== CATA, Catalase isozyme A, Oryza sativa [Q0E4K1] ==

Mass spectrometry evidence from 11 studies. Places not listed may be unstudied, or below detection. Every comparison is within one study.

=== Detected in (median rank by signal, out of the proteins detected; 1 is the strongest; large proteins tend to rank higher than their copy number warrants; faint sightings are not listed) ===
- leaf (Oryza sativa with Magnaporthe oryzae) [no. 6 of 2300 (1 study)]
- shoot [no. 29 of 4300 (1 study)]
- shoot (Oryza sativa with Rhizoctonia solani) [no. 36 of 4300 (1 study)]
- leaf [no. 67 of 6200 (7 studies, 14 to 2200)]
- seedling [no. 120 of 4200 (1 study)]
- leaf (Oryza sativa with Schizotetranychus oryzae) [no. 51 of 510 (1 study)]
- anther [no. 280 of 1700 (1 study)]
- seed [no. 730 of 6000 (1 study)]

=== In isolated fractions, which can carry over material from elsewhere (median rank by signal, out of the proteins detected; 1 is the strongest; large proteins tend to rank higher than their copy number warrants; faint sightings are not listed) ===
- shoot, extracellular vesicles [no. 360 of 3900 (1 study)]
- shoot, extracellular vesicles (Oryza sativa with Rhizoctonia solani) [no. 380 of 3300 (1 study)]
- mature grain, starch granules [no. 230 of 1200 (1 study)]

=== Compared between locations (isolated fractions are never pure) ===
- seed vs leaf, in Oryza sativa: 8x lower (n=3)